## Myosin-3 (Myh3), Mus musculus

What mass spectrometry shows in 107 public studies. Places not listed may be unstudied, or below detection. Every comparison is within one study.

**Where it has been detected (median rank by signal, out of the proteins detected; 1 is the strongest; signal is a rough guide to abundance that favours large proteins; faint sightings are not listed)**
- diaphragm  rank 23 of 6100 (1 study)
- back skin  rank 18 of 3600 (1 study)
- forepaw  rank 34 of 3500 (1 study)
- tail tendon  rank 29 of 2300 (1 study)
- triceps brachii muscle  rank 55 of 2000 (1 study)
- skeletal muscle  rank 77 of 3200 (12 studies, middle half 43 to 330)
- tendon  rank 100 of 3000 (2 studies, 60 to 150)
- embryo head  rank 170 of 7400 (1 study)
- quadriceps muscle  rank 120 of 3100 (3 studies, 52 to 340)
- skeletal muscle fibers  rank 95 of 1800 (1 study)
- cardiomyocytes  rank 170 of 5500 (3 studies, 120 to 1100)
- muscle stem cells  rank 210 of 5900 (2 studies, 94 to 330)
- C2C12 myotubes  rank 170 of 3700 (4 studies, 18 to 610)
- primary myoblasts  rank 250 of 5000 (2 studies, 28 to 480)
- extensor digitorum longus muscle  rank 140 of 1600 (1 study)
- rectus femoris muscle  rank 200 of 2700 (1 study)
- gastrocnemius muscle  rank 190 of 2200 (4 studies, 66 to 370)
- humerus  rank 72 of 240 (1 study)
- muscle  rank 310 of 3500 (3 studies, 85 to 590)
- heart  rank 300 of 3300 (22 studies, middle half 110 to 850)
- colon (Mus musculus with Citrobacter rodentium)  rank 370 of 4700 (1 study)
- heart infarct border zone  rank 300 of 2900 (1 study)
- bone marrow  rank 400 of 4900 (2 studies, 380 to 410)
- tibialis anterior muscle  rank 260 of 1900 (4 studies, 130 to 1000)
- heart left ventricle  rank 440 of 4200 (3 studies, 290 to 790)
- soleus muscle  rank 380 of 2700 (5 studies, 64 to 1600)
- flexor digitorum brevis muscle  rank 330 of 1700 (1 study)
- skin  rank 480 of 2700 (3 studies, 59 to 1600)
- left ventricle  rank 740 of 4900 (3 studies, 59 to 950)
- thoracic aorta  rank 1000 of 7900 (1 study)
- J774A.1 cells (Mus musculus with Mycobacterium smegmatis)  rank 280 of 430 (1 study)
- right atrium  rank 1100 of 5500 (1 study)
- lineage-negative bone marrow cells  rank 1100 of 4000 (1 study)
- left atrium  rank 1300 of 5500 (1 study)
- brown adipose tissue  rank 1300 of 4700 (3 studies, 52 to 2900)
- blood plasma  rank 1000 of 2400 (1 study)
- fetal liver HSPCs  rank 1500 of 3800 (1 study)
- colon  rank 2300 of 7000 (2 studies, 1500 to 3000)
- peritoneal exudate cells  rank 2100 of 4700 (1 study)
- aortic root  rank 1500 of 2400 (1 study)
- cortical GFP-negative cells  rank 2000 of 3900 (2 studies, 1100 to 3000)
- hepatoma cells  rank 3300 of 8600 (1 study)
- bone marrow neutrophils  rank 2100 of 3400 (1 study)
- RAW264.7 cells (Mus musculus with Streptococcus suis)  rank 1900 of 2800 (1 study)
- retina  rank 3300 of 7700 (1 study)
- intestine  rank 2900 of 6000 (2 studies, 2700 to 3200)
- head  rank 2900 of 5800 (1 study)
- AML cells  rank 3100 of 5600 (1 study)

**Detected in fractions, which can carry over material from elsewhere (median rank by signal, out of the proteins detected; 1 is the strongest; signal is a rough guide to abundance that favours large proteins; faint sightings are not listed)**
- C2C12 myotubes, culture medium  rank 16 of 1200 (1 study)
- skeletal muscle, insoluble fraction  rank 29 of 1800 (1 study)
- skeletal muscle, myofibrillar fraction  rank 28 of 1100 (1 study)
- primary myoblasts, cytoplasm  rank 200 of 3800 (1 study)
- heart left ventricle, soluble fraction  rank 690 of 3800 (1 study)
- heart, decellularized extracellular matrix  rank 590 of 2600 (1 study)

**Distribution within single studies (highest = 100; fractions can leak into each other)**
- skeletal muscle 100, heart 14, liver 9, lung 6, down to spleen 5

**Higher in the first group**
- C2C12 mouse myotubes | sorafenib vs DMSO | 2.9x (n=3)
- medium conditioned for 24 h by gonadal white adipose tissue adipocytes from high-fat-diet-fed mice | medium from Atg7 knockout adipocytes vs medium from wild type adipocytes, both on high-fat diet | 2.2x (n=4)
- primary myoblasts isolated from mouse gastrocnemius muscle and expanded in culture | ERK inhibitor (24 h) vs DMSO | 9.1x (n=3)

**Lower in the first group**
- biceps femoris muscle of young mice | voluntary wheel running vs sedentary, male mice at ZT4 | 1.9x (n=3)
- ultrapure mitochondria isolated from hearts of 17-week-old mice | Ssbp1 knockout vs control | 3.4x (n=5)
- heart tissue of mice | heterozygous Chchd10 mutant knock-in vs wild type | 2.8x (n=4)
- primary hepatocytes isolated from liver of adult male C57BL/6NTac mice and 2D-cultured vs liver of adult male C57BL/6NTac mice | 24 h 2D culture of primary hepatocytes vs whole liver | quantified only in Liver (n=8)

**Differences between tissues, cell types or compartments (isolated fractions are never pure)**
- Mus musculus | heart vs skeletal muscle | 7.1x lower (n=4)
- heart tissue of mice | right atrium vs right ventricle | 5.2x lower (n=3)
- myosin-heavy-chain-immunolabeled, laser-microdissected skeletal muscle fibers from soleus and tibialis anterior of wild-type mice | type IIx vs type I fibers | 2.2x lower (n=13)